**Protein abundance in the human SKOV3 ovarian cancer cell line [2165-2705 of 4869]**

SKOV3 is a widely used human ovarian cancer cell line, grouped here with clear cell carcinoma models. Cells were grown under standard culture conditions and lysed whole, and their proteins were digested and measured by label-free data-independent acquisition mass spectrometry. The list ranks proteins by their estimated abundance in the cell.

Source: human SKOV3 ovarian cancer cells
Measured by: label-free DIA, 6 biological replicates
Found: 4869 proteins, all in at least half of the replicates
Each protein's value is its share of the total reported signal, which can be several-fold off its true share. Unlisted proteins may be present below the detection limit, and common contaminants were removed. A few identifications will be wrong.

symbol,protein,share (ppm)
CCDC93,Coiled-coil domain-containing protein 93,56
SON,Protein SON,56
CDIPT,CDP-diacylglycerol--inositol 3-phosphatidyltransferase,56
PROCR,Endothelial protein C receptor,56
GATD3,"Glutamine amidotransferase-like class 1 domain-containing protein 3, mitochondrial",56
VKORC1,Vitamin K epoxide reductase complex subunit 1,56
SEPHS1,"Selenide, water dikinase 1",55
SYNE2,Nesprin-2,55
SRPRA,Signal recognition particle receptor subunit alpha,55
ADD3,Gamma-adducin,55
PDCD4,Programmed cell death protein 4,55
PPP1R13L,RelA-associated inhibitor,55
NEU1,Sialidase-1,55
FDXR,"NADPH:adrenodoxin oxidoreductase, mitochondrial",55
SLC35A4,SLC35A4 upstream open reading frame protein,55
FAHD1,"Oxaloacetate tautomerase FAHD1, mitochondrial",55
DHX16,Pre-mRNA-splicing factor ATP-dependent RNA helicase DHX16,55
NUFIP2,FMR1-interacting protein NUFIP2,55
VAMP8,Vesicle-associated membrane protein 8,55
TBC1D13,TBC1 domain family member 13,55
PATJ,InaD-like protein,55
AGL,Glycogen debranching enzyme,55
DPH5,Diphthine methyl ester synthase,55
MRPL37,Large ribosomal subunit protein mL37,55
PITHD1,PITH domain-containing protein 1,55
UBE2H,Ubiquitin-conjugating enzyme E2 H,55
KPNA4,Importin subunit alpha-3,55
GOLIM4,Golgi integral membrane protein 4,55
IGFBP7,Insulin-like growth factor-binding protein 7,55
C9orf78,Splicing factor C9orf78,55
SF3A3,Splicing factor 3A subunit 3,55
SPC24,Kinetochore protein Spc24,55
GABPA,GA-binding protein alpha chain,55
EIF1,Eukaryotic translation initiation factor 1,55
NUP153,Nuclear pore complex protein Nup153,54
POLA1,DNA polymerase alpha catalytic subunit,54
SORBS3,Vinexin,54
ATP6V0A1,V-type proton ATPase 116 kDa subunit a 1,54
GLTP,Glycolipid transfer protein,54
MPG,DNA-3-methyladenine glycosylase,54
SLK,STE20-like serine/threonine-protein kinase,54
MISP,Mitotic interactor and substrate of PLK1,54
PRMT6,Protein arginine N-methyltransferase 6,54
SMARCE1,SWI/SNF-related matrix-associated actin-dependent regulator of chromatin subfamily E member 1,54
MCFD2,Multiple coagulation factor deficiency protein 2,54
DNAJC2,DnaJ homolog subfamily C member 2,54
GOLGA3,Golgin subfamily A member 3,54
RNPS1,RNA-binding protein with serine-rich domain 1,54
IMPDH2,Inosine-5'-monophosphate dehydrogenase 2,54
CSRP2,Cysteine and glycine-rich protein 2,54
ACADM,"Medium-chain specific acyl-CoA dehydrogenase, mitochondrial",54
ZFAND6,AN1-type zinc finger protein 6,54
PSMB9,Proteasome subunit beta type-9,54
ACSL4,Long-chain-fatty-acid--CoA ligase 4,54
ZC3H15,Zinc finger CCCH domain-containing protein 15,54
KRR1,KRR1 small subunit processome component homolog,54
LMCD1,LIM and cysteine-rich domains protein 1,54
PEF1,Peflin,54
DPP9,Dipeptidyl peptidase 9,54
DDX50,ATP-dependent RNA helicase DDX50,54
ARHGEF2,Rho guanine nucleotide exchange factor 2,53
EMC4,ER membrane protein complex subunit 4,53
C11orf54,Ester hydrolase C11orf54,53
CRK,Adapter molecule crk,53
MAPRE3,Microtubule-associated protein RP/EB family member 3,53
RABGAP1L,Rab GTPase-activating protein 1-like,53
NUDCD2,NudC domain-containing protein 2,53
RFC3,Replication factor C subunit 3,53
METAP1,Methionine aminopeptidase 1,53
APIP,Methylthioribulose-1-phosphate dehydratase,53
DNAAF5,Dynein axonemal assembly factor 5,53
FMC1,Protein FMC1 homolog,53
OCRL,Inositol polyphosphate 5-phosphatase OCRL,53
MRPL28,Large ribosomal subunit protein bL28m,53
RAPH1,Ras-associated and pleckstrin homology domains-containing protein 1,53
NDUFA12,NADH dehydrogenase [ubiquinone] 1 alpha subcomplex subunit 12,53
IDH3B,"Isocitrate dehydrogenase [NAD] subunit beta, mitochondrial",53
VPS4B,Vacuolar protein sorting-associated protein 4B,53
SRGAP2,SLIT-ROBO Rho GTPase-activating protein 2,53
PACSIN3,Protein kinase C and casein kinase substrate in neurons protein 3,53
OSBP2,Oxysterol-binding protein 2,53
SLC25A22,Mitochondrial glutamate carrier 1,53
AUH,"Methylglutaconyl-CoA hydratase, mitochondrial",53
GLB1,Beta-galactosidase,53
UNC119B,Protein unc-119 homolog B,53
PBRM1,Protein polybromo-1,53
FGF2,Fibroblast growth factor 2,53
PWP2,Periodic tryptophan protein 2 homolog,53
PITPNM1,Membrane-associated phosphatidylinositol transfer protein 1,53
AGK,"Acylglycerol kinase, mitochondrial",53
SMNDC1,Survival of motor neuron-related-splicing factor 30,52
CYC1,"Cytochrome c1, heme protein, mitochondrial",52
UQCRB,Cytochrome b-c1 complex subunit 7,52
DLD,"Dihydrolipoyl dehydrogenase, mitochondrial",52
FZD2,Frizzled-2,52
STEAP3,Metalloreductase STEAP3,52
COPG2,Coatomer subunit gamma-2,52
UBXN4,UBX domain-containing protein 4,52
EXOC7,Exocyst complex component 7,52
GOLGA2,Golgin subfamily A member 2,52
AGTRAP,Type-1 angiotensin II receptor-associated protein,52
DDI2,Protein DDI1 homolog 2,52
CHP1,Calcineurin B homologous protein 1,52
KIF16B,Kinesin-like protein KIF16B,52
NF2,Merlin,52
NCAPH,Condensin complex subunit 2,52
TIMM13,Mitochondrial import inner membrane translocase subunit Tim13,52
PSAP,Prosaposin,52
PTGR2,Prostaglandin reductase 2,52
CUL4B,Cullin-4B,52
ZNF638,Zinc finger protein 638,52
ALDH5A1,"Succinate-semialdehyde dehydrogenase, mitochondrial",52
SHROOM1,Protein Shroom1,52
STX12,Syntaxin-12,52
POGLUT2,Protein O-glucosyltransferase 2,52
RNF114,E3 ubiquitin-protein ligase RNF114,52
NXF1,Nuclear RNA export factor 1,52
ADD1,Alpha-adducin,52
NACC1,Nucleus accumbens-associated protein 1,51
PREPL,Prolyl endopeptidase-like,51
ARMC8,Armadillo repeat-containing protein 8,51
PREB,Guanine nucleotide-exchange factor SEC12,51
LRSAM1,E3 ubiquitin-protein ligase LRSAM1,51
MFN2,Mitofusin-2,51
PDIA5,Protein disulfide-isomerase A5,51
PAPSS1,Bifunctional 3'-phosphoadenosine 5'-phosphosulfate synthase 1,51
LAS1L,Ribosomal biogenesis protein LAS1L,51
ACBD3,Golgi resident protein GCP60,51
GRWD1,Glutamate-rich WD repeat-containing protein 1,51
BYSL,Bystin,51
PHLDB2,Pleckstrin homology-like domain family B member 2,51
ARFGAP1,ADP-ribosylation factor GTPase-activating protein 1,51
QNG1,Queuosine 5'-phosphate N-glycosylase/hydrolase,51
DCTPP1,dCTP pyrophosphatase 1,51
CDC73,Parafibromin,51
HGH1,Protein HGH1 homolog,51
TBRG4,FAST kinase domain-containing protein 4,51
TGM2,Protein-glutamine gamma-glutamyltransferase 2,51
TK1,"Thymidine kinase, cytosolic",51
NOL3,Nucleolar protein 3,51
FAM91A1,Protein FAM91A1,51
NDUFB8,"NADH dehydrogenase [ubiquinone] 1 beta subcomplex subunit 8, mitochondrial",51
ACADSB,"Short/branched chain specific acyl-CoA dehydrogenase, mitochondrial",51
PLD3,5'-3' exonuclease PLD3,51
SYNPO,Synaptopodin,51
PRKCI,Protein kinase C iota type,51
RAB3GAP1,Rab3 GTPase-activating protein catalytic subunit,51
ERI1,3'-5' exoribonuclease 1,51
RBPMS,RNA-binding protein with multiple splicing,51
C12orf57,Protein C10,51
UBE2R2,Ubiquitin-conjugating enzyme E2 R2,51
SLAIN2,SLAIN motif-containing protein 2,51
RTF1,RNA polymerase-associated protein RTF1 homolog,51
SF3B4,Splicing factor 3B subunit 4,50
CAPZA2,F-actin-capping protein subunit alpha-2,50
CD9,CD9 antigen,50
RANBP2,E3 SUMO-protein ligase RanBP2,50
RAD21,Double-strand-break repair protein rad21 homolog,50
CREB1,Cyclic AMP-responsive element-binding protein 1,50
TNFAIP2,Tumor necrosis factor alpha-induced protein 2,50
MICAL1,[F-actin]-monooxygenase MICAL1,50
PSPC1,Paraspeckle component 1,50
ACIN1,Apoptotic chromatin condensation inducer in the nucleus,50
PYCR2,Pyrroline-5-carboxylate reductase 2,50
MCAM,Cell surface glycoprotein MUC18,50
PTBP3,Polypyrimidine tract-binding protein 3,50
XPNPEP1,Xaa-Pro aminopeptidase 1,50
SFXN3,Sideroflexin-3,50
CNN1,Calponin-1,50
ITCH,E3 ubiquitin-protein ligase Itchy homolog,50
POLD1,DNA polymerase delta catalytic subunit,50
DIP2B,Disco-interacting protein 2 homolog B,50
LEMD2,LEM domain-containing protein 2,50
DHX29,ATP-dependent RNA helicase DHX29,50
CMTR1,Cap-specific mRNA (nucleoside-2'-O-)-methyltransferase 1,50
GALNT1,Polypeptide N-acetylgalactosaminyltransferase 1,50
RUFY1,RUN and FYVE domain-containing protein 1,50
PM20D2,Xaa-Arg dipeptidase,50
FBXO7,F-box only protein 7,50
EML4,Echinoderm microtubule-associated protein-like 4,49
NHSL3,NHS-like protein 3,49
GLRX5,"Glutaredoxin-related protein 5, mitochondrial",49
POLRMT,"DNA-directed RNA polymerase, mitochondrial",49
FTO,Alpha-ketoglutarate-dependent dioxygenase FTO,49
TBC1D5,TBC1 domain family member 5,49
SEC23B,Protein transport protein Sec23B,49
PHAX,Phosphorylated adapter RNA export protein,49
WDR3,WD repeat-containing protein 3,49
ERCC3,General transcription and DNA repair factor IIH helicase/translocase subunit XPB,49
GFM1,"Elongation factor G, mitochondrial",49
ILKAP,Integrin-linked kinase-associated serine/threonine phosphatase 2C,49
UTP18,U3 small nucleolar RNA-associated protein 18 homolog,49
PSPH,Phosphoserine phosphatase,49
WDR11,WD repeat-containing protein 11,49
NUCB2,Nucleobindin-2,49
GAA,Lysosomal alpha-glucosidase,49
NDUFAF3,NADH dehydrogenase [ubiquinone] 1 alpha subcomplex assembly factor 3,49
ARHGAP35,Rho GTPase-activating protein 35,49
NT5C2,Cytosolic purine 5'-nucleotidase,49
MRPS18A,Large ribosomal subunit protein mL66,49
PYM1,Partner of Y14 and mago,49
SUMF2,Inactive C-alpha-formylglycine-generating enzyme 2,48
BRAT1,Integrator complex assembly factor BRAT1,48
COPS3,COP9 signalosome complex subunit 3,48
UTP4,U3 small nucleolar RNA-associated protein 4 homolog,48
GIGYF2,GRB10-interacting GYF protein 2,48
VPS45,Vacuolar protein sorting-associated protein 45,48
PI4KA,Phosphatidylinositol 4-kinase alpha,48
U2SURP,U2 snRNP-associated SURP motif-containing protein,48
SEPTIN11,Septin-11,48
PPP6R1,Serine/threonine-protein phosphatase 6 regulatory subunit 1,48
ANLN,Anillin,48
RAF1,RAF proto-oncogene serine/threonine-protein kinase,48
DCLK2,Serine/threonine-protein kinase DCLK2,48
ARHGAP5,Rho GTPase-activating protein 5,48
USP15,Ubiquitin carboxyl-terminal hydrolase 15,48
IFT25,Intraflagellar transport protein 25 homolog,48
CNPY3,Protein canopy homolog 3,48
MAL2,Protein MAL2,48
NOL7,U3 small nucleolar RNA-associated protein NOL7,48
PLS1,Plastin-1,48
STRN3,Striatin-3,48
COPS7A,COP9 signalosome complex subunit 7a,48
ARPC1A,Actin-related protein 2/3 complex subunit 1A,48
PACS1,Phosphofurin acidic cluster sorting protein 1,48
AARS2,"Alanine--tRNA ligase, mitochondrial",48
NOB1,RNA-binding protein NOB1,48
CEMIP2,Cell surface hyaluronidase CEMIP2,48
PSG1/PSG8,Pregnancy-specific beta-1-glycoprotein 1,48
PPIL4,Peptidyl-prolyl cis-trans isomerase-like 4,48
GCDH,"Glutaryl-CoA dehydrogenase, mitochondrial",48
DIS3,Exosome complex exonuclease RRP44,48
CCDC43,Coiled-coil domain-containing protein 43,48
MCCC2,"Methylcrotonoyl-CoA carboxylase beta chain, mitochondrial",48
ATP2B1,Plasma membrane calcium-transporting ATPase 1,48
FMNL2,Formin-like protein 2,48
NRP1,Neuropilin-1,48
NUP133,Nuclear pore complex protein Nup133,48
NCS1,Neuronal calcium sensor 1,48
SMARCD1,SWI/SNF-related matrix-associated actin-dependent regulator of chromatin subfamily D member 1,47
FMR1,Fragile X messenger ribonucleoprotein 1,47
ERMP1,Endoplasmic reticulum metallopeptidase 1,47
ELOVL7,Very long chain fatty acid elongase 7,47
ELP3,Elongator complex protein 3,47
SPR,Sepiapterin reductase,47
MFGE8,Lactadherin,47
RAB3GAP2,Rab3 GTPase-activating protein non-catalytic subunit,47
STRN,Striatin,47
DHX30,ATP-dependent RNA helicase DHX30,47
CTBP2,C-terminal-binding protein 2,47
PKN2,Serine/threonine-protein kinase N2,47
TBCE,Tubulin-specific chaperone E,47
HSPA14,Heat shock 70 kDa protein 14,47
EXOC8,Exocyst complex component 8,47
PLEKHA7,Pleckstrin homology domain-containing family A member 7,47
MEMO1,Protein MEMO1,47
GSK3A,Glycogen synthase kinase-3 alpha,47
ATL2,Atlastin-2,47
MCRIP1,Mapk-regulated corepressor-interacting protein 1,47
RRM2,Ribonucleoside-diphosphate reductase subunit M2,47
MRPS27,Small ribosomal subunit protein mS27,47
IMPDH1,Inosine-5'-monophosphate dehydrogenase 1,47
AK3,"GTP:AMP phosphotransferase AK3, mitochondrial",47
ATP6V1G1,V-type proton ATPase subunit G 1,47
CDCP1,CUB domain-containing protein 1,47
EXOSC8,Exosome complex component RRP43,47
ABRAXAS2,BRISC complex subunit Abraxas 2,47
GOLGA5,Golgin subfamily A member 5,47
GEMIN5,Gem-associated protein 5,46
TRADD,Tumor necrosis factor receptor type 1-associated DEATH domain protein,46
SEH1L,Nucleoporin SEH1,46
COPS8,COP9 signalosome complex subunit 8,46
NPC1,NPC intracellular cholesterol transporter 1,46
SEC23IP,SEC23-interacting protein,46
SARS2,"Serine--tRNA ligase, mitochondrial",46
HS1BP3,HCLS1-binding protein 3,46
STK26,Serine/threonine-protein kinase 26,46
SHMT1,"Serine hydroxymethyltransferase, cytosolic",46
LUC7L2,Putative RNA-binding protein Luc7-like 2,46
RTL8C,Retrotransposon Gag-like protein 8C,46
NIP7,60S ribosome subunit biogenesis protein NIP7 homolog,46
COMMD4,COMM domain-containing protein 4,46
BRK1,Protein BRICK1,46
LSM4,U6 snRNA-associated Sm-like protein LSm4,46
TOP2B,DNA topoisomerase 2-beta,46
TSNAX,Translin-associated protein X,45
HLA-C,"HLA class I histocompatibility antigen, C alpha chain",45
MAN2B1,Lysosomal alpha-mannosidase,45
GALT,Galactose-1-phosphate uridylyltransferase,45
SMARCA1,SWI/SNF-related matrix-associated actin-dependent regulator of chromatin subfamily A member 1,45
PAX8,Paired box protein Pax-8,45
SNAP23,Synaptosomal-associated protein 23,45
BPNT1,"3'(2'),5'-bisphosphate nucleotidase 1",45
DST,Dystonin,45
PUM1,Pumilio homolog 1,45
RMDN1,Regulator of microtubule dynamics protein 1,45
EMG1,Ribosomal RNA small subunit methyltransferase NEP1,45
TXLNA,Alpha-taxilin,45
HSPA2,Heat shock-related 70 kDa protein 2,45
SPRYD4,SPRY domain-containing protein 4,45
CDK5RAP3,CDK5 regulatory subunit-associated protein 3,45
LSM6,U6 snRNA-associated Sm-like protein LSm6,45
PUS1,Pseudouridylate synthase 1 homolog,45
HABP4,Intracellular hyaluronan-binding protein 4,45
MRPS28,Small ribosomal subunit protein bS1m,45
ACSS2,"Acetyl-coenzyme A synthetase, cytoplasmic",45
CDKN2AIPNL,CDKN2AIP N-terminal-like protein,45
CDK2,Cyclin-dependent kinase 2,45
DUSP23,Dual specificity protein phosphatase 23,45
PPIF,"Peptidyl-prolyl cis-trans isomerase F, mitochondrial",45
MFN1,Mitofusin-1,45
TUBGCP2,Gamma-tubulin complex component 2,45
NRM,Nurim,45
ZDHHC5,Palmitoyltransferase ZDHHC5,45
ITGA6,Integrin alpha-6,45
PMVK,Phosphomevalonate kinase,45
CCS,Copper chaperone for superoxide dismutase,45
SMARCB1,SWI/SNF-related matrix-associated actin-dependent regulator of chromatin subfamily B member 1,45
DHRS7,Dehydrogenase/reductase SDR family member 7,45
RIPOR1,Rho family-interacting cell polarization regulator 1,44
PIGU,GPI-anchor transamidase component PIGU,44
ARRB1,Beta-arrestin-1,44
NSUN5,28S rRNA (cytosine-C(5))-methyltransferase,44
GNL2,Nucleolar GTP-binding protein 2,44
ARF5,ADP-ribosylation factor 5,44
USP48,Ubiquitin carboxyl-terminal hydrolase 48,44
GMDS,"GDP-mannose 4,6 dehydratase",44
UBE4B,Ubiquitin conjugation factor E4 B,44
MAP7D1,MAP7 domain-containing protein 1,44
NUBP2,Cytosolic Fe-S cluster assembly factor NUBP2,44
RCN3,Reticulocalbin-3,44
RBM10,RNA-binding protein 10,44
MRPS6,Small ribosomal subunit protein bS6m,44
RAB27A,Ras-related protein Rab-27A,44
IWS1,Protein IWS1 homolog,44
SNX6,Sorting nexin-6,44
STAT6,Signal transducer and activator of transcription 6,44
MICAL2,[F-actin]-monooxygenase MICAL2,44
DCTN4,Dynactin subunit 4,44
STUB1,E3 ubiquitin-protein ligase CHIP,44
PTCD3,Small ribosomal subunit protein mS39,44
GPRC5A,Retinoic acid-induced protein 3,44
UBXN7,UBX domain-containing protein 7,44
PTDSS1,Phosphatidylserine synthase 1,44
MTCL1,Microtubule cross-linking factor 1,44
CBFB,Core-binding factor subunit beta,44
ZRANB2,Zinc finger Ran-binding domain-containing protein 2,44
NFIB,Nuclear factor 1 B-type,44
PLCG1,"1-phosphatidylinositol 4,5-bisphosphate phosphodiesterase gamma-1",44
LAMA5,Laminin subunit alpha-5,44
MTA3,Metastasis-associated protein MTA3,44
UQCRQ,Cytochrome b-c1 complex subunit 8,44
SGPL1,Sphingosine-1-phosphate lyase 1,44
ATP6V1H,V-type proton ATPase subunit H,44
TATDN1,Deoxyribonuclease TATDN1,44
ABHD12,Lysophosphatidylserine lipase ABHD12,43
RRS1,Ribosome biogenesis regulatory protein homolog,43
HPCAL1,Hippocalcin-like protein 1,43
PAPOLA,Poly(A) polymerase alpha,43
GBA1,Lysosomal acid glucosylceramidase,43
ITPR3,"Inositol 1,4,5-trisphosphate-gated calcium channel ITPR3",43
RNASEH2C,Ribonuclease H2 subunit C,43
TMEM70,"Transmembrane protein 70, mitochondrial",43
MRPL9,Large ribosomal subunit protein bL9m,43
DNAJC11,DnaJ homolog subfamily C member 11,43
NAGA,Alpha-N-acetylgalactosaminidase,43
SMU1,WD40 repeat-containing protein SMU1,43
DIDO1,Death-inducer obliterator 1,43
PHYKPL,5-phosphohydroxy-L-lysine phospho-lyase,43
ACO1,Cytoplasmic aconitate hydratase,43
NEMF,Ribosome quality control complex subunit NEMF,43
SIGMAR1,Sigma non-opioid intracellular receptor 1,43
FBXO22,F-box only protein 22,43
BDH2,Dehydrogenase/reductase SDR family member 6,43
WDR74,WD repeat-containing protein 74,43
RIOX2,Ribosomal oxygenase 2,43
IFITM3,Interferon-induced transmembrane protein 3,43
MTR,Methionine synthase,43
TRIP11,Thyroid receptor-interacting protein 11,43
NELFCD,Negative elongation factor C/D,43
GNB4,Guanine nucleotide-binding protein subunit beta-4,43
DNAJC10,DnaJ homolog subfamily C member 10,43
NUP43,Nucleoporin Nup43,43
TRIP12,E3 ubiquitin-protein ligase TRIP12,43
RABEPK,Rab9 effector protein with kelch motifs,43
PHLDB1,Pleckstrin homology-like domain family B member 1,43
GOSR1,Golgi SNAP receptor complex member 1,43
SACM1L,Phosphatidylinositol-3-phosphatase SAC1,43
CHAMP1,Chromosome alignment-maintaining phosphoprotein 1,43
MIPEP,Mitochondrial intermediate peptidase,43
RRAGC,Ras-related GTP-binding protein C,42
KLC2,Kinesin light chain 2,42
OTULIN,Ubiquitin thioesterase otulin,42
SMARCC2,SWI/SNF complex subunit SMARCC2,42
SRGAP1,SLIT-ROBO Rho GTPase-activating protein 1,42
RAB1A,Ras-related protein Rab-1A,42
ORMDL3,ORM1-like protein 3,42
SART1,U4/U6.U5 tri-snRNP-associated protein 1,42
TIMM9,Mitochondrial import inner membrane translocase subunit Tim9,42
MED14,Mediator of RNA polymerase II transcription subunit 14,42
HEXA,Beta-hexosaminidase subunit alpha,42
PPL,Periplakin,42
CHMP1A,Charged multivesicular body protein 1a,42
UBE4A,Ubiquitin conjugation factor E4 A,42
PWP1,Periodic tryptophan protein 1 homolog,42
CBR3,Carbonyl reductase [NADPH] 3,42
PAF1,RNA polymerase II-associated factor 1 homolog,42
MTOR,Serine/threonine-protein kinase mTOR,42
NEK9,Serine/threonine-protein kinase Nek9,42
POLD2,DNA polymerase delta subunit 2,42
CWF19L1,CWF19-like protein 1,42
COPS7B,COP9 signalosome complex subunit 7b,42
PRKAR2B,cAMP-dependent protein kinase type II-beta regulatory subunit,42
TRMT10C,tRNA methyltransferase 10 homolog C,42
PPT1,Palmitoyl-protein thioesterase 1,42
UBE2G2,Ubiquitin-conjugating enzyme E2 G2,42
CD2BP2,CD2 antigen cytoplasmic tail-binding protein 2,42
RPS15,Small ribosomal subunit protein uS19,42
LARP4B,La-related protein 4B,42
RRP12,RRP12-like protein,42
LRRC57,Leucine-rich repeat-containing protein 57,42
VPS51,Vacuolar protein sorting-associated protein 51 homolog,42
DIS3L2,DIS3-like exonuclease 2,42
MMUT,"Methylmalonyl-CoA mutase, mitochondrial",42
BMS1,Ribosome biogenesis protein BMS1 homolog,41
RPA3,Replication protein A 14 kDa subunit,41
TCAF1,TRPM8 channel-associated factor 1,41
VPS39,Vam6/Vps39-like protein,41
UACA,Uveal autoantigen with coiled-coil domains and ankyrin repeats,41
RBM17,Splicing factor 45,41
COA4,"Cytochrome c oxidase assembly factor 4 homolog, mitochondrial",41
XPNPEP3,Xaa-Pro aminopeptidase 3,41
MRPS7,Small ribosomal subunit protein uS7m,41
ROCK1,Rho-associated protein kinase 1,41
AQR,RNA helicase aquarius,41
ABCF2,ATP-binding cassette sub-family F member 2,41
ZNF706,Zinc finger protein 706,41
DHRS4,Dehydrogenase/reductase SDR family member 4,41
TBL1XR1,F-box-like/WD repeat-containing protein TBL1XR1,41
PCYT2,Ethanolamine-phosphate cytidylyltransferase,41
FAM50A,Protein FAM50A,41
WDR75,WD repeat-containing protein 75,41
MAP1S,Microtubule-associated protein 1S,41
TIMP3,Metalloproteinase inhibitor 3,41
CDC23,Cell division cycle protein 23 homolog,41
YIPF3,Protein YIPF3,41
MEOX2,Homeobox protein MOX-2,41
ADA,Adenosine deaminase,41
TRUB1,Pseudouridylate synthase TRUB1,41
DIAPH2,Protein diaphanous homolog 2,41
ARHGEF10,Rho guanine nucleotide exchange factor 10,41
UBAP2,Ubiquitin-associated protein 2,41
MRC2,C-type mannose receptor 2,41
GTF3C4,General transcription factor 3C polypeptide 4,41
EIF2D,Eukaryotic translation initiation factor 2D,41
ANXA8/ANXA8L1,Annexin A8,41
KPNA1,Importin subunit alpha-5,41
FUNDC2,FUN14 domain-containing protein 2,41
RHOT2,Mitochondrial Rho GTPase 2,41
EXOSC2,Exosome complex component RRP4,41
DIMT1,Dimethyladenosine transferase,41
MIX23,Protein MIX23,41
ACYP1,Acylphosphatase-1,41
NPTN,Neuroplastin,41
ATG5,Autophagy protein 5,41
ERGIC2,Endoplasmic reticulum-Golgi intermediate compartment protein 2,41
TTC4,Tetratricopeptide repeat protein 4,41
ATP5PF,"ATP synthase peripheral stalk subunit F6, mitochondrial",41
ATAD1,Outer mitochondrial transmembrane helix translocase,41
STK38,Serine/threonine-protein kinase 38,41
NDUFS4,"NADH dehydrogenase [ubiquinone] iron-sulfur protein 4, mitochondrial",41
PRRC2A,Protein PRRC2A,41
TSR1,Pre-rRNA-processing protein TSR1 homolog,40
RANBP9,Ran-binding protein 9,40
CBL,E3 ubiquitin-protein ligase CBL,40
TINAGL1,Tubulointerstitial nephritis antigen-like,40
NAA25,"N-alpha-acetyltransferase 25, NatB auxiliary subunit",40
CLP1,Polyribonucleotide 5'-hydroxyl-kinase Clp1,40
COPS5,COP9 signalosome complex subunit 5,40
SEC14L2,SEC14-like protein 2,40
NUP50,Nuclear pore complex protein Nup50,40
POLR2E,"DNA-directed RNA polymerases I, II, and III subunit RPABC1",40
PDCL,Phosducin-like protein,40
PLPP2,Phospholipid phosphatase 2,40
OGA,Protein O-GlcNAcase,40
TBL2,Transducin beta-like protein 2,40
NFKB2,Nuclear factor NF-kappa-B p100 subunit,40
ALDH6A1,"Methylmalonate-semialdehyde/malonate-semialdehyde dehydrogenase [acylating], mitochondrial",40
HCCS,Holocytochrome c-type synthase,40
SKIC8,Superkiller complex protein 8,40
AAAS,Aladin,40
PTGES2,Prostaglandin E synthase 2,40
ATP2B4,Plasma membrane calcium-transporting ATPase 4,40
SPTLC1,Serine palmitoyltransferase 1,40
HSD17B12,Very-long-chain 3-oxoacyl-CoA reductase,40
CPT2,"Carnitine O-palmitoyltransferase 2, mitochondrial",40
APOE,Apolipoprotein E,40
YKT6,Synaptobrevin homolog YKT6,40
PKP3,Plakophilin-3,40
DARS2,"Aspartate--tRNA ligase, mitochondrial",40
ASCC3,Activating signal cointegrator 1 complex subunit 3,40
NUDT9,"ADP-ribose pyrophosphatase, mitochondrial",40
JAGN1,Protein jagunal homolog 1,40
ERG28,Ergosterol biosynthetic protein 28 homolog,39
MGMT,Methylated-DNA--protein-cysteine methyltransferase,39
GUK1,Guanylate kinase,39
NDC80,Kinetochore protein NDC80 homolog,39
FADS1,Acyl-CoA (8-3)-desaturase,39
BTF3,Transcription factor BTF3,39
KNTC1,Kinetochore-associated protein 1,39
CNOT2,CCR4-NOT transcription complex subunit 2,39
MALT1,Mucosa-associated lymphoid tissue lymphoma translocation protein 1,39
POMP,Proteasome maturation protein,39
CLIC3,Chloride intracellular channel protein 3,39
ATP6V1C1,V-type proton ATPase subunit C 1,39
MTX1,Metaxin-1,39
CIAO1,Probable cytosolic iron-sulfur protein assembly protein CIAO1,39
MRPL49,Large ribosomal subunit protein mL49,39
TRAPPC8,Trafficking protein particle complex subunit 8,39
EPS15,Epidermal growth factor receptor substrate 15,39
AGPAT3,1-acyl-sn-glycerol-3-phosphate acyltransferase gamma,39
MRPL21,Large ribosomal subunit protein bL21m,39
RBM4,RNA-binding protein 4,39
LIMCH1,LIM and calponin homology domains-containing protein 1,39
CRABP1,Cellular retinoic acid-binding protein 1,39
TOR1AIP2,Torsin-1A-interacting protein 2,39
ARFIP1,Arfaptin-1,39
MRPL22,Large ribosomal subunit protein uL22m,39
EFL1,Elongation factor-like GTPase 1,39
OSBPL8,Oxysterol-binding protein-related protein 8,39
UTP15,U3 small nucleolar RNA-associated protein 15 homolog,39
ITM2B,Integral membrane protein 2B,39
SLC12A4,Solute carrier family 12 member 4,39
SLX9,Ribosome biogenesis protein SLX9 homolog,39
AP1S1,AP-1 complex subunit sigma-1A,39
POLR1D,DNA-directed RNA polymerases I and III subunit RPAC2,39
CHM,Rab proteins geranylgeranyltransferase component A 1,39
NELFB,Negative elongation factor B,39
THEM6,Protein THEM6,39
ZC3HC1,Zinc finger C3HC-type protein 1,39
ELP1,Elongator complex protein 1,39